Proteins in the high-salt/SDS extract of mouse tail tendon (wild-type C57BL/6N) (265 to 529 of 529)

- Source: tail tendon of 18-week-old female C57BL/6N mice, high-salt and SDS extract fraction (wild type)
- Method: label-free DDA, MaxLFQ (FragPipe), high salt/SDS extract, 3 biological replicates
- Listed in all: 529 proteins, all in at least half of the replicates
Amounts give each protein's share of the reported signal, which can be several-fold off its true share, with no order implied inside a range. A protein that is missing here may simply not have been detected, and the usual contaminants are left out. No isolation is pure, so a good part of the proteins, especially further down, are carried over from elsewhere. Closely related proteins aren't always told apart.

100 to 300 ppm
Anxa6 [P14824]: annotated in: cytoplasm and melanosome; Ap2m1 [P84091]: annotated in: cell membrane and membrane; Arpc1b [Q9WV32]: annotated in: cytoplasm and cytoskeleton; Cavin3 [Q91VJ2]: annotated in: cytoplasm and cytosol; Ckb [Q04447]: annotated in: cytoplasm and cytosol; Cnp [P16330]: annotated in: membrane and melanosome; Ehd1 [Q9WVK4]: annotated in: recycling endosome membrane and early endosome membrane; Emilin1 [Q99K41]: annotated in: secreted and extracellular space; H2ac20 [Q64523]: annotated in: nucleus and chromosome; Hnrnpa2b1 [O88569]: annotated in: nucleus and nucleoplasm; Jup [Q02257]: annotated in: cell junction and adherens junction; Lama2 [Q60675]: annotated in: secreted and extracellular space; Lmnb1 [P14733]: annotated in: nucleus; Myof [Q69ZN7]: annotated in: cell membrane and nucleus; Ncl [P09405]: annotated in: nucleus and nucleolus.
Nefh [P19246]: annotated in: cytoplasm and cytoskeleton; Pls3 [Q99K51]: annotated in: cytoplasm; Postn [Q62009]: annotated in: Golgi and secreted; Ppp2r1a [Q76MZ3]: annotated in: cytoplasm and nucleus; Pura [P42669]: annotated in: nucleus; Reep5 [G3X8R0]; Rhoa [Q9QUI0]: annotated in: cell membrane and cytoplasm; Rpl11 [Q9CXW4]: annotated in: nucleus and nucleolus; Rpl35 [Q6ZWV7]: annotated in: cytoplasm; Rps11 [P62281]: annotated in: cytoplasm and nucleus; Rps16 [P14131]: annotated in: cytoplasm and nucleus; Septin2 [P42208]: annotated in: cytoplasm and cytoskeleton; Tf [Q921I1]: annotated in: secreted; Tkt [P40142]; Tnmd [Q9EP64]: annotated in: membrane and nucleus.
Tpm1 [P58771]: annotated in: cytoplasm and cytoskeleton; Utrn [E9Q6R7]; Vamp3 [P63024]: annotated in: early endosome membrane and recycling endosome membrane; Vdac1 [Q60932]: annotated in: mitochondrion and cell membrane.

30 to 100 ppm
Aars1 [Q8BGQ7]: annotated in: cytoplasm and nucleus; Acaa2 [Q8BWT1]: annotated in: mitochondrion; Acadl [P51174]: annotated in: mitochondrion; Aco2 [Q99KI0]: annotated in: mitochondrion; Actr2 [P61161]: annotated in: cytoplasm and cytoskeleton; Actr3 [Q99JY9]: annotated in: cytoplasm and cytoskeleton; Adh1 [P00329]: annotated in: cytoplasm; Akr1a1 [Q9JII6]: annotated in: cytoplasm and cytosol; Aldh1a1 [P24549]: annotated in: cytoplasm and cytosol; Anxa8 [O35640]; Ap2a2 [P17427]: annotated in: cell membrane and membrane; Ap2b1 [Q9DBG3]: annotated in: cell membrane and membrane; Arpc2 [Q9CVB6]: annotated in: cytoplasm and cytoskeleton; Arpc4 [P59999]: annotated in: cytoplasm and cytoskeleton; Atl3 [Q91YH5]: annotated in: endoplasmic reticulum; Atp1a2 [Q6PIE5]: annotated in: membrane and cell membrane; Atp2a2 [O55143]: annotated in: endoplasmic reticulum and sarcoplasmic reticulum membrane; Atp5po [Q9DB20]: annotated in: mitochondrion; Camk2d [Q6PHZ2]: annotated in: cell membrane and sarcolemma; Cand1 [Q6ZQ38]: annotated in: cytoplasm and nucleus; Canx [P35564]: annotated in: endoplasmic reticulum and mitochondrion; Cap1 [P40124]: annotated in: cell membrane; Capn2 [O08529]: annotated in: cytoplasm and cell membrane; Capns1 [O88456]: annotated in: cytoplasm and cell membrane; Capza2 [P47754]; Capzb [A2AMW0]; Cct3 [P80318]: annotated in: cytoplasm; Cd109 [Q8R422]: annotated in: cell membrane; Cd47 [Q61735]: annotated in: cell membrane; Cdc42bpb [Q7TT50]: annotated in: cytoplasm and cell membrane.
Clu [Q06890]: annotated in: secreted and nucleus; Copb1 [Q9JIF7]: annotated in: cytoplasm and Golgi; Copg1 [Q9QZE5]: annotated in: cytoplasm and cytosol; Coro1c [Q9WUM4]: annotated in: cell membrane and cell projection; Cs [Q9CZU6]: annotated in: mitochondrion; Cyb5a [P56395]: annotated in: endoplasmic reticulum and microsome membrane; Cyc1 [Q9D0M3]: annotated in: mitochondrion; Cycs [P62897]: annotated in: mitochondrion; Cyfip1 [Q7TMB8]: annotated in: cytoplasm and perinuclear region; Ddah1 [Q9CWS0]; Ddost [O54734]: annotated in: endoplasmic reticulum; Ddx21 [Q9JIK5]: annotated in: nucleus and nucleolus; Ddx5 [Q61656]: annotated in: nucleus and nucleolus; Eea1 [Q8BL66]: annotated in: cytoplasm and early endosome membrane; Eef1g [Q9D8N0]; Ehd4 [Q9EQP2]: annotated in: early endosome membrane and recycling endosome membrane; Eif3c [Q8R1B4]: annotated in: cytoplasm; Eif3d [O70194]: annotated in: cytoplasm; Eif4a1 [P60843]: annotated in: cytoplasm and perinuclear region; Ephx1 [Q9D379]: annotated in: microsome membrane and endoplasmic reticulum; Fasn [P19096]: annotated in: cytoplasm and melanosome; Fkbp10 [Q61576]: annotated in: endoplasmic reticulum; Flnb [Q80X90]: annotated in: cytoplasm and cell cortex; Fus [P56959]: annotated in: nucleus; Gdi2 [Q61598]: annotated in: cytoplasm and membrane; Glg1 [Q61543]: annotated in: cell membrane and Golgi; Gna11 [P21278]: annotated in: cell membrane and cytoplasm; Gnb1 [P62874]; Gpx1 [P11352]: annotated in: cytoplasm and mitochondrion; Gpx3 [P46412]: annotated in: secreted.
Hadhb [Q99JY0]: annotated in: mitochondrion and endoplasmic reticulum; Hdlbp [Q8VDJ3]: annotated in: cytoplasm and nucleus; Hk1 [P17710]: annotated in: mitochondrion and cytoplasm; Hnrnpc [Q9Z204]: annotated in: nucleus; Hnrnpm [Q9D0E1]: annotated in: nucleus; Hp1bp3 [Q3TEA8]: annotated in: nucleus and chromosome; Hsd17b12 [O70503]: annotated in: endoplasmic reticulum; Hspa9 [P38647]: annotated in: mitochondrion and nucleus; Hspd1 [P63038]: annotated in: mitochondrion; Idh1 [O88844]: annotated in: cytoplasm and cytosol; Idh2 [P54071]: annotated in: mitochondrion; Ighg2b [A0A075B5P3]; Ighm [P01872]: annotated in: secreted and cell membrane; Itgb1 [P09055]: annotated in: cell membrane and cell projection; Itgb4 [A2A863]: annotated in: cell membrane and cell junction; Itpr3 [P70227]: annotated in: endoplasmic reticulum and cytoplasmic vesicle; Kank2 [Q8BX02]: annotated in: cytoplasm and mitochondrion; Krt19 [P19001]; Lama4 [P97927]: annotated in: secreted and extracellular space; Lamb1 [P02469]: annotated in: secreted and extracellular space; Lasp1 [Q61792]: annotated in: cytoplasm and cell cortex; Lpar1 [P61793]: annotated in: cell surface and cell membrane; Mapk3 [Q63844]: annotated in: cytoplasm and nucleus; Mcu [Q3UMR5]: annotated in: mitochondrion; Mfsd10 [Q9D2V8]: annotated in: nucleus and cell membrane; Mlec [Q6ZQI3]: annotated in: endoplasmic reticulum; Mtarc2 [Q922Q1]: annotated in: mitochondrion and peroxisome; Mtch2 [Q791V5]: annotated in: mitochondrion; Mtdh [Q80WJ7]: annotated in: endoplasmic reticulum and nucleus; Myl1 [P05977].
Myl12b [Q3THE2]; Ndrg1 [Q62433]: annotated in: cytoplasm and cytosol; Ndufa13 [Q9ERS2]: annotated in: mitochondrion and nucleus; Nedd4 [P46935]: annotated in: cytoplasm and nucleus; Niban1 [Q3UW53]: annotated in: cytoplasm and membrane; Nop56 [Q9D6Z1]: annotated in: nucleus and nucleolus; Npepps [Q11011]: annotated in: cytoplasm and cytosol; Ogdh [Q60597]: annotated in: mitochondrion and nucleus; Pdha1 [P35486]: annotated in: mitochondrion; Pdlim5 [Q8CI51]: annotated in: postsynaptic density and presynapse; Pgk1 [P09411]: annotated in: cytoplasm and cytosol; Phb1 [P67778]: annotated in: mitochondrion and nucleus; Prdx2 [Q61171]: annotated in: cytoplasm; Prkaca [P05132]: annotated in: cytoplasm and cell membrane; Prkar1a [Q9DBC7]: annotated in: cell membrane; Prpf8 [Q99PV0]: annotated in: nucleus; Psma6 [Q9QUM9]: annotated in: cytoplasm and nucleus; Psmd1 [Q3TXS7]; Psmd12 [Q9D8W5]; Psmd2 [Q8VDM4]; Psmd3 [P14685]; Ptgfrn [Q9WV91]: annotated in: endoplasmic reticulum and Golgi; Pygb [Q8CI94]; Rab11b [P46638]: annotated in: recycling endosome membrane and cytoplasmic vesicle; Rab18 [P35293]: annotated in: endoplasmic reticulum and Golgi; Rab2a [P53994]: annotated in: endoplasmic reticulum and melanosome; Rab6a [P35279]: annotated in: Golgi and cytoplasmic vesicle; Rcn3 [Q8BH97]: annotated in: endoplasmic reticulum; Rer1 [Q9CQU3]: annotated in: Golgi; Rpl10a [A0A3B2WBL1].
Rpl10l [P86048]: annotated in: cytoplasm; Rpl12 [P35979]: annotated in: cytoplasm; Rpl23 [P62830]: annotated in: cytoplasm; Rpl3 [P27659]: annotated in: nucleus and nucleolus; Rpl30 [P62889]: annotated in: cytoplasm; Rpl36 [P47964]: annotated in: cytoplasm and cytosol; Rpl38 [Q9JJI8]: annotated in: cytoplasm; Rplp0 [P14869]: annotated in: nucleus and cytoplasm; Rps12 [P63323]: annotated in: nucleus and nucleolus; Rps14 [P62264]: annotated in: cytoplasm and nucleus; Rps19 [Q9CZX8]: annotated in: cytoplasm and nucleus; Rras [P10833]: annotated in: cell membrane; Sec22b [O08547]: annotated in: endoplasmic reticulum and Golgi; Sec23a [Q01405]: annotated in: cytoplasmic vesicle and copii-coated vesicle membrane; Sec31a [Q3UPL0]: annotated in: cytoplasm and cytoplasmic vesicle; Septin9 [Q80UG5]: annotated in: cytoplasm and cytoskeleton; Slc16a1 [P53986]: annotated in: cell membrane and basolateral cell membrane; Slc25a12 [Q8BH59]: annotated in: mitochondrion; Slc2a1 [P17809]: annotated in: cell membrane and photoreceptor inner segment; Sntb2 [Q61235]: annotated in: membrane and cytoplasmic vesicle; Spcs1 [Q9D958]: annotated in: endoplasmic reticulum; Srpx [Q9R0M3]; Srsf2 [Q62093]: annotated in: nucleus and nucleoplasm; Ssr1 [Q9CY50]: annotated in: endoplasmic reticulum; Stt3b [Q3TDQ1]: annotated in: endoplasmic reticulum; Sun1 [Q9D666]: annotated in: nucleus and cytoplasmic vesicle; Susd2 [Q9DBX3]: annotated in: cell membrane; Synm [Q70IV5]: annotated in: cytoplasm and cytoskeleton; Thbs1 [P35441]: annotated in: secreted and cell surface; Thbs3 [Q05895].
Tln2 [A0A1L1SQ51]; Tm9sf2 [P58021]: annotated in: endosome membrane and Golgi; Tm9sf3 [Q9ET30]: annotated in: membrane; Tmed9 [Q99KF1]: annotated in: endoplasmic reticulum and Golgi; Tmpo [Q61029]: annotated in: nucleus and chromosome; Tpm4 [Q6IRU2]: annotated in: cytoplasm and cytoskeleton; Tram1 [Q91V04]: annotated in: endoplasmic reticulum; Ttn [A2ASS6]: annotated in: cytoplasm and nucleus; Tuba4a [P68368]: annotated in: cytoplasm and cytoskeleton; Tubb2b [Q9CWF2]: annotated in: cytoplasm and cytoskeleton; Uts2r [Q8VIH9]: annotated in: cell membrane; Vat1 [Q62465]: annotated in: cytoplasm and mitochondrion; Vcl [Q64727]: annotated in: cell membrane and cell junction; Vit [Q8VHI5]: annotated in: secreted and extracellular space; Vps35 [Q9EQH3]: annotated in: cytoplasm and membrane; Wdr1 [O88342]: annotated in: cytoplasm and cytoskeleton.

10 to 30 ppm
Acadvl [P50544]: annotated in: mitochondrion; Acly [Q91V92]: annotated in: cytoplasm and cytosol; Aldh1l2 [Q8K009]: annotated in: mitochondrion; Anxa11 [P97384]: annotated in: cytoplasm and melanosome; Arf6 [P62331]: annotated in: cytoplasm and cytosol; Arg1 [Q61176]: annotated in: cytoplasm and cytoplasmic granule; Arl1 [P61211]: annotated in: Golgi and membrane; Cask [O70589]: annotated in: nucleus and cytoplasm; Cct6a [P80317]: annotated in: cytoplasm; Cmpk1 [Q9DBP5]: annotated in: nucleus and cytoplasm; Copb2 [O55029]: annotated in: cytoplasm and cytosol; Cops2 [P61202]: annotated in: cytoplasm and nucleus; Ddx1 [Q91VR5]: annotated in: nucleus and cytoplasm; Ddx39a [Q8VDW0]: annotated in: nucleus and cytoplasm; Dlst [Q9D2G2]: annotated in: mitochondrion and nucleus; Eif3a [P23116]: annotated in: cytoplasm and cytoskeleton; Eif3l [Q8QZY1]: annotated in: cytoplasm; Eif5a [P63242]: annotated in: cytoplasm and nucleus; Fech [P22315]: annotated in: mitochondrion; Flot1 [O08917]: annotated in: cell membrane and endosome; Fndc1 [A0A6I8MWX0]; Hsd17b11 [Q9EQ06]: annotated in: endoplasmic reticulum and lipid droplet; Hsp90aa1 [P07901]: annotated in: nucleus and cytoplasm; Hspa1b [P17879]: annotated in: cytoplasm and cytoskeleton; Khsrp [Q3U0V1]: annotated in: nucleus and cytoplasm; Lamp2 [P17047]: annotated in: lysosome and endosome membrane; Lxn [P70202]: annotated in: cytoplasm; Mical1 [Q8VDP3]: annotated in: cytoplasm and cytoskeleton; Mpc2 [Q9D023]: annotated in: mitochondrion; Mvp [Q9EQK5]: annotated in: cytoplasm and nucleus.
Myo1e [E9Q634]: annotated in: cytoplasm and cell junction; Myo6 [Q64331]: annotated in: Golgi and nucleus; Ndufs1 [Q91VD9]: annotated in: mitochondrion; Ndufs2 [Q91WD5]: annotated in: mitochondrion; Nfic [P70255]: annotated in: nucleus; Nnt [Q61941]: annotated in: mitochondrion; Nsf [P46460]: annotated in: cytoplasm; Pabpc1 [P29341]: annotated in: cytoplasm and stress granule; Paics [Q9DCL9]; Pcbp1 [P60335]: annotated in: nucleus and cytoplasm; Pfn1 [P62962]: annotated in: cytoplasm and cytoskeleton; Pgrmc2 [Q80UU9]: annotated in: membrane and nucleus; Ppic [P30412]: annotated in: cytoplasm; Praf2 [Q9JIG8]: annotated in: endosome membrane; Prdx3 [P20108]: annotated in: mitochondrion and cytoplasm; Prdx5 [P99029]: annotated in: mitochondrion and cytoplasm; Rab14 [Q91V41]: annotated in: recycling endosome and early endosome membrane; Rap1a [P62835]: annotated in: cell membrane and cell junction; Sar1a [A0A1W2P6W3]; Syne3 [Q4FZC9]: annotated in: nucleus and rough endoplasmic reticulum; Tecr [Q9CY27]: annotated in: endoplasmic reticulum; Tmem33 [Q9CR67]: annotated in: endoplasmic reticulum and melanosome; Tmt1a [F6ZST5]; Tpr [F6ZDS4]: annotated in: nucleus and nuclear pore complex; Trim28 [Q62318]: annotated in: nucleus; Twf1 [Q91YR1]: annotated in: cytoplasm and cytoskeleton; Txndc5 [Q91W90]: annotated in: endoplasmic reticulum; Uap1l1 [Q3TW96]; Uggt1 [Q6P5E4]: annotated in: endoplasmic reticulum; Uso1 [Q9Z1Z0]: annotated in: cytoplasm and cytosol.
Usp9x [P70398]: annotated in: cytoplasm and cytosol; Xpo1 [Q6P5F9]: annotated in: cytoplasm and nucleus.

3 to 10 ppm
Acad9 [Q8JZN5]: annotated in: mitochondrion; Rbbp4 [Q60972]: annotated in: nucleus and chromosome; Rhot1 [Q8BG51]: annotated in: mitochondrion.